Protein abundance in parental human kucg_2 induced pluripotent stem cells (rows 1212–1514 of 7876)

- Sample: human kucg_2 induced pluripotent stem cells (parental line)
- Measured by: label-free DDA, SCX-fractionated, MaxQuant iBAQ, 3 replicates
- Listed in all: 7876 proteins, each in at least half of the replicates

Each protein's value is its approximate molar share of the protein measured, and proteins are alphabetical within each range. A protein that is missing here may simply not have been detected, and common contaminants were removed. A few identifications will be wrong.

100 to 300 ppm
gene name	name
ACAT1	Acetyl-CoA acetyltransferase, mitochondrial
AIFM1	Apoptosis-inducing factor 1, mitochondrial
AKAP12	A-kinase anchor protein 12
ALDH2	Aldehyde dehydrogenase, mitochondrial
AP2M1	AP-2 complex subunit mu
ARG2	Arginase-2, mitochondrial
ARHGAP1	Rho GTPase-activating protein 1
ARID3B	AT-rich interactive domain-containing protein 3B
BCCIP	BRCA2 and CDKN1A-interacting protein
BID	BH3-interacting domain death agonist
C12orf57	Protein C10
CARM1	Histone-arginine methyltransferase CARM1
CCDC124	Coiled-coil domain-containing protein 124
COPS3	COP9 signalosome complex subunit 3
CPSF7	Cleavage and polyadenylation specificity factor subunit 7
CRYZ	Quinone oxidoreductase
EBNA1BP2	Probable rRNA-processing protein EBP2
ESYT1	Extended synaptotagmin-1
EXOSC4	Exosome complex component RRP41
FUBP3	Far upstream element-binding protein 3
G6PD	Glucose-6-phosphate 1-dehydrogenase
GAR1	H/ACA ribonucleoprotein complex subunit 1
GCA	Grancalcin
GMFB	Glia maturation factor beta
GNG5/GNG5B	Guanine nucleotide-binding protein G(I)/G(S)/G(O) subunit gamma-5
H1-10	Histone H1.10
HARS1	Histidine--tRNA ligase, cytoplasmic
HAT1	Histone acetyltransferase type B catalytic subunit
HNRNPH2	Heterogeneous nuclear ribonucleoprotein H2
HRAS	GTPase HRas
IER3IP1	Immediate early response 3-interacting protein 1
IGF2BP2	Insulin-like growth factor 2 mRNA-binding protein 2
K7ERQ8	PCAF N-terminal domain-containing protein
KDM1A	Lysine-specific histone demethylase 1A
KGD4	Alpha-ketoglutarate dehydrogenase component 4
LIN7C	Protein lin-7 homolog C
MPST	3-mercaptopyruvate sulfurtransferase
MRFAP1	MORF4 family-associated protein 1
MRPL11	Large ribosomal subunit protein uL11m
NCBP1	Nuclear cap-binding protein subunit 1
NFYA	Nuclear transcription factor Y subunit alpha
NHP2	H/ACA ribonucleoprotein complex subunit 2
NUP155	Nuclear pore complex protein Nup155
PEA15	Astrocytic phosphoprotein PEA-15
PLAA	Phospholipase A-2-activating protein
RBPMS2	RNA-binding protein with multiple splicing 2
RPRD1A	Regulation of nuclear pre-mRNA domain-containing protein 1A
RTN4	Reticulon-4
SDHA	Succinate dehydrogenase [ubiquinone] flavoprotein subunit, mitochondrial
SEC13	Protein SEC13 homolog
SLC25A11	Mitochondrial 2-oxoglutarate/malate carrier protein
SLC29A1	Equilibrative nucleoside transporter 1
SMC1A	Structural maintenance of chromosomes protein 1A
SNX2	Sorting nexin-2
SPAG7	Sperm-associated antigen 7
SRP68	Signal recognition particle subunit SRP68
STAU1	Double-stranded RNA-binding protein Staufen homolog 1
SUCLA2	Succinate--CoA ligase [ADP-forming] subunit beta, mitochondrial
TNPO3	Transportin-3
TRAPPC3	Trafficking protein particle complex subunit 3
TRMT10C	tRNA methyltransferase 10 homolog C
TXNDC9	Thioredoxin domain-containing protein 9
UBXN1	UBX domain-containing protein 1
ZRANB2	Zinc finger Ran-binding domain-containing protein 2

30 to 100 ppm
gene	description
ACACA	Acetyl-CoA carboxylase 1
ACADM	Medium-chain specific acyl-CoA dehydrogenase, mitochondrial
ADD1	Alpha-adducin
ANKLE2	Ankyrin repeat and LEM domain-containing protein 2
ANXA3	Annexin A3
ANXA7	Annexin A7
ARF5	ADP-ribosylation factor 5
ARGLU1	Arginine and glutamate-rich protein 1
ARL8B	ADP-ribosylation factor-like protein 8B
ARMC6	Armadillo repeat-containing protein 6
ARMT1	Damage-control phosphatase ARMT1
ARPC5L	Actin-related protein 2/3 complex subunit 5-like protein
ARPP19	cAMP-regulated phosphoprotein 19
ATG12	Ubiquitin-like protein ATG12
ATOX1	Copper transport protein ATOX1
ATP1B1	Sodium/potassium-transporting ATPase subunit beta-1
ATP5IF1	ATPase inhibitor, mitochondrial
ATP6V1C1	V-type proton ATPase subunit C 1
BAG2	BAG family molecular chaperone regulator 2
BAG6	Large proline-rich protein BAG6
BCAS2	Pre-mRNA-splicing factor SPF27
BLMH	Bleomycin hydrolase
CAPZA2	F-actin-capping protein subunit alpha-2
CARS1	Cysteine--tRNA ligase, cytoplasmic
CEBPZ	CCAAT/enhancer-binding protein zeta
CGN	Cingulin
CHMP2B	Charged multivesicular body protein 2b
CHMP4B	Charged multivesicular body protein 4b
CISD1	CDGSH iron-sulfur domain-containing protein 1
CLINT1	Clathrin interactor 1
CLNS1A	Methylosome subunit pICln
CMPK1	UMP-CMP kinase
COPS4	COP9 signalosome complex subunit 4
COPS5	COP9 signalosome complex subunit 5
COPS6	COP9 signalosome complex subunit 6
COPS7B	COP9 signalosome complex subunit 7b
COPZ1	Coatomer subunit zeta-1
CPNE3	Copine-3
CREB1	Cyclic AMP-responsive element-binding protein 1
CRTAP	Cartilage-associated protein
CSTF2T	Cleavage stimulation factor subunit 2 tau variant
CXADR	Coxsackievirus and adenovirus receptor
DCTPP1	dCTP pyrophosphatase 1
DDX42	ATP-dependent RNA helicase DDX42
DDX47	Probable ATP-dependent RNA helicase DDX47
DENR	Density-regulated protein
DIABLO	Diablo IAP-binding mitochondrial protein
DKC1	H/ACA ribonucleoprotein complex subunit DKC1
DLAT	Dihydrolipoyllysine-residue acetyltransferase component of pyruvate dehydrogenase complex, mitochondrial
DNAJB11	DnaJ homolog subfamily B member 11
DNAJC19	Mitochondrial import inner membrane translocase subunit TIM14
DNM2	Dynamin-2
DNMT3A	DNA (cytosine-5)-methyltransferase 3A
DPM3	Dolichol-phosphate mannosyltransferase subunit 3
DPP3	Dipeptidyl peptidase 3
DTYMK	Thymidylate kinase
ECPAS	Proteasome adapter and scaffold protein ECM29
EDC4	Enhancer of mRNA-decapping protein 4
EIF2A	Eukaryotic translation initiation factor 2A
EIF2AK2	Interferon-induced, double-stranded RNA-activated protein kinase
EIF2B1	Translation initiation factor eIF2B subunit alpha
ELOVL5	Very long chain fatty acid elongase 5
EMG1	Ribosomal RNA small subunit methyltransferase NEP1
ENO2	Gamma-enolase
ERP44	Endoplasmic reticulum resident protein 44
EXOSC3	Exosome complex component RRP40
EXOSC6	Exosome complex component MTR3
EXOSC8	Exosome complex component RRP43
FABP3	Fatty acid-binding protein, heart
FAM98B	Protein FAM98B
FBXO2	F-box only protein 2
FTSJ3	pre-rRNA 2'-O-ribose RNA methyltransferase FTSJ3
GALNT7	N-acetylgalactosaminyltransferase 7
GARRE1	Granule associated Rac and RHOG effector protein 1
GLRX5	Glutaredoxin-related protein 5, mitochondrial
GNPNAT1	Glucosamine 6-phosphate N-acetyltransferase
GORASP2	Golgi reassembly-stacking protein 2
GPX8	Probable glutathione peroxidase 8
GRSF1	G-rich sequence factor 1
GSN	Gelsolin
GSR	Glutathione reductase, mitochondrial
GULP1	PTB domain-containing engulfment adapter protein 1
H3C1/H3-4	Histone H3.1
HADH	Hydroxyacyl-coenzyme A dehydrogenase, mitochondrial
HCFC1	Host cell factor 1
HDLBP	Vigilin
HEATR1	HEAT repeat-containing protein 1
HK2	Hexokinase-2
HMBS	Porphobilinogen deaminase
HSPB1	Heat shock protein beta-1
IGFBP2	Insulin-like growth factor-binding protein 2
IVD	Isovaleryl-CoA dehydrogenase, mitochondrial
KIF3B	Kinesin-like protein KIF3B
LAMTOR5	Ragulator complex protein LAMTOR5
LARP1	La-related protein 1
LIMA1	LIM domain and actin-binding protein 1
LIPA	Lysosomal acid lipase/cholesteryl ester hydrolase
LMNA	Prelamin-A/C
LSM1	U6 snRNA-associated Sm-like protein LSm1
M0QYT0	RRM domain-containing protein
MANEAL	Glycoprotein endo-alpha-1,2-mannosidase-like protein
MAP1B	Microtubule-associated protein 1B
MAP4	Microtubule-associated protein 4
MAPK1	Mitogen-activated protein kinase 1
MAT2B	Methionine adenosyltransferase 2 subunit beta
ME2	NAD-dependent malic enzyme, mitochondrial
METAP1	Methionine aminopeptidase 1
METAP2	Methionine aminopeptidase 2
MOB1A/MOB1B	MOB kinase activator 1A
MRPL13	Large ribosomal subunit protein uL13m
MRPL17	Large ribosomal subunit protein bL17m
MRPL39	Large ribosomal subunit protein mL39
MRPL43	Large ribosomal subunit protein mL43
MRPS18C	Small ribosomal subunit protein bS18m
MRPS25	Small ribosomal subunit protein mS25
MRPS34	Small ribosomal subunit protein mS34
MRPS6	Small ribosomal subunit protein bS6m
MRPS7	Small ribosomal subunit protein uS7m
MRRF	Ribosome-recycling factor, mitochondrial
MTX2	Metaxin-2
MYEF2	Myelin expression factor 2
MYG1	MYG1 exonuclease
NAPA	Alpha-soluble NSF attachment protein
NAT10	RNA cytidine acetyltransferase
NAXE	NAD(P)H-hydrate epimerase
NCAPH	Condensin complex subunit 2
NCBP2	Nuclear cap-binding protein subunit 2
NCLN	BOS complex subunit NCLN
NDUFA7	NADH dehydrogenase [ubiquinone] 1 alpha subcomplex subunit 7
NES	Nestin
NIP7	60S ribosome subunit biogenesis protein NIP7 homolog
NMT1	Glycylpeptide N-tetradecanoyltransferase 1
NOL7	U3 small nucleolar RNA-associated protein NOL7
NOMO2/NOMO3	BOS complex subunit NOMO2
NOP16	Nucleolar protein 16
NOVA2	RNA-binding protein Nova-2
NSDHL	Sterol-4-alpha-carboxylate 3-dehydrogenase, decarboxylating
NSUN2	RNA cytosine C(5)-methyltransferase NSUN2
NT5DC1	5'-nucleotidase domain-containing protein 1
NUDT1	Oxidized purine nucleoside triphosphate hydrolase
NUP35	Nucleoporin NUP35
NUP62	Nuclear pore glycoprotein p62
OXLD1	Oxidoreductase-like domain-containing protein 1
OXSR1	Serine/threonine-protein kinase OSR1
PACSIN2	Protein kinase C and casein kinase substrate in neurons protein 2
PARN	Poly(A)-specific ribonuclease PARN
PCBD1	Pterin-4-alpha-carbinolamine dehydratase
PCK2	Phosphoenolpyruvate carboxykinase [GTP], mitochondrial
PCYOX1	Prenylcysteine oxidase 1
PDCD11	Protein RRP5 homolog
PDCL3	Phosducin-like protein 3
PES1	Pescadillo homolog
PNN	Pinin
PNO1	RNA-binding protein PNO1
POLDIP3	Polymerase delta-interacting protein 3
POLR1D	DNA-directed RNA polymerases I and III subunit RPAC2
POR	NADPH--cytochrome P450 reductase
PPIH	Peptidyl-prolyl cis-trans isomerase H
PPP1CC	Serine/threonine-protein phosphatase PP1-gamma catalytic subunit
PREP	Prolyl endopeptidase
PRPF40A	Pre-mRNA-processing factor 40 homolog A
PRPF6	Pre-mRNA-processing factor 6
PSMG2	Proteasome assembly chaperone 2
PTBP2	Polypyrimidine tract-binding protein 2
PTCD1	Pentatricopeptide repeat-containing protein 1, mitochondrial
PUS7	Pseudouridylate synthase 7 homolog
PYCARD	Apoptosis-associated speck-like protein containing a CARD
PYCR1	Pyrroline-5-carboxylate reductase 1, mitochondrial
PYGB	Glycogen phosphorylase, brain form
PYM1	Partner of Y14 and mago
RAB5C	Ras-related protein Rab-5C
RANBP2	E3 SUMO-protein ligase RanBP2
RANBP3	Ran-binding protein 3
RBM12	RNA-binding protein 12
RBM25	RNA-binding protein 25
RDX	Radixin
RFC5	Replication factor C subunit 5
RHOG	Rho-related GTP-binding protein RhoG
RMDN3	Regulator of microtubule dynamics protein 3
RNF114	E3 ubiquitin-protein ligase RNF114
RNH1	Ribonuclease inhibitor
RO60	RNA-binding protein RO60
RPS4Y1	Small ribosomal subunit protein eS4, Y isoform 1
S100A4	Protein S100-A4
SC5D	Lathosterol oxidase
SCP2	Sterol carrier protein 2
SEC11A	Signal peptidase complex catalytic subunit SEC11A
SEC22B	Vesicle-trafficking protein SEC22b
SEC23A	Protein transport protein Sec23A
SF1	Splicing factor 1
SLC39A14	Metal cation symporter ZIP14
SMNDC1	Survival of motor neuron-related-splicing factor 30
SMU1	WD40 repeat-containing protein SMU1
SNRNP35	U11/U12 small nuclear ribonucleoprotein 35 kDa protein
SNW1	SNW domain-containing protein 1
SNX3	Sorting nexin-3
SPCS2	Signal peptidase complex subunit 2
SRP72	Signal recognition particle subunit SRP72
SRPRB	Signal recognition particle receptor subunit beta
STRBP	Spermatid perinuclear RNA-binding protein
STUB1	E3 ubiquitin-protein ligase CHIP
STX7	Syntaxin-7
SUCLG1	Succinate--CoA ligase [ADP/GDP-forming] subunit alpha, mitochondrial
SUPT4H1	Transcription elongation factor SPT4
SYPL1	Synaptophysin-like protein 1
TCERG1	Transcription elongation regulator 1
TLN1	Talin-1
TM9SF2	Transmembrane 9 superfamily member 2
TMCO1	Calcium load-activated calcium channel
TMED1	Transmembrane emp24 domain-containing protein 1
TMEM167A	Protein kish-A
TMEM205	Transmembrane protein 205
TOMM34	Mitochondrial import receptor subunit TOM34
TOMM70	Mitochondrial import receptor subunit TOM70
TRA2A	Transformer-2 protein homolog alpha
TRIM71	E3 ubiquitin-protein ligase TRIM71
TSR1	Pre-rRNA-processing protein TSR1 homolog
U2SURP	U2 snRNP-associated SURP motif-containing protein
UBA3	NEDD8-activating enzyme E1 catalytic subunit
UBE2C	Ubiquitin-conjugating enzyme E2 C
UBE2H	Ubiquitin-conjugating enzyme E2 H
UBE2S	Ubiquitin-conjugating enzyme E2 S
UBE2Z	Ubiquitin-conjugating enzyme E2 Z
UBQLN1	Ubiquilin-1
UBQLN4	Ubiquilin-4
UBTF	Nucleolar transcription factor 1
UPF1	Regulator of nonsense transcripts 1
UQCR10	Cytochrome b-c1 complex subunit 9
UQCRH	Cytochrome b-c1 complex subunit 6, mitochondrial
URM1	Ubiquitin-related modifier 1
USP39	Ubiquitin carboxyl-terminal hydrolase 39
USP7	Ubiquitin carboxyl-terminal hydrolase 7
VAPB	Vesicle-associated membrane protein-associated protein B/C
VPS29	Vacuolar protein sorting-associated protein 29
VPS35	Vacuolar protein sorting-associated protein 35
WDR18	WD repeat-containing protein 18
WDR43	WD repeat-containing protein 43
XPOT	Exportin-T
ZNF326	DBIRD complex subunit ZNF326